BT_4186 DUF4861 domain-containing protein, Bacteroides thetaiotaomicron

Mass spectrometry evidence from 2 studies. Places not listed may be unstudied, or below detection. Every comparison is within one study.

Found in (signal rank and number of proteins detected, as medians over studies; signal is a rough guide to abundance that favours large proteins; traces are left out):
- cultured cells [#1100 of 1800 (2 studies, 1000 to 1200)]

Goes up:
- whole cells of Bacteroides thetaiotaomicron VPI-5482; ppGpp0 in rokA deletion vs rokA deletion alone: 1.6× (n=5)

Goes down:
- whole cells of Bacteroides thetaiotaomicron VPI-5482; BT1221 (G6PDH) deletion vs wild type: 2.8× (n=6)
- whole cells of Bacteroides thetaiotaomicron VPI-5482; rokA (glucokinase) deletion vs wild type: 1.7× (n=5)